cid-1 – Caffeine Induced Death (S. pombe Cid) homolog, Caenorhabditis elegans

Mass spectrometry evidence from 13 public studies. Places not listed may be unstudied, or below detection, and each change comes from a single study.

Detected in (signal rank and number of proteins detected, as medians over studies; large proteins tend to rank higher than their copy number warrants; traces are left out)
young adult [#1900 of 5200 (2 studies, 1500 to 2300)]
whole organism [#1800 of 4100 (4 studies, 1000 to 2800)]
whole animal [#2100 of 5000 (3 studies, 1900 to 2200)]
gonad [#1700 of 2500 (1 study)]
whole body [#2700 of 5100 (3 studies, 1700 to 3000)]

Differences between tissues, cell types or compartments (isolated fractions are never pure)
gonad vs intestine, in Caenorhabditis elegans: 4.3× higher (n=3)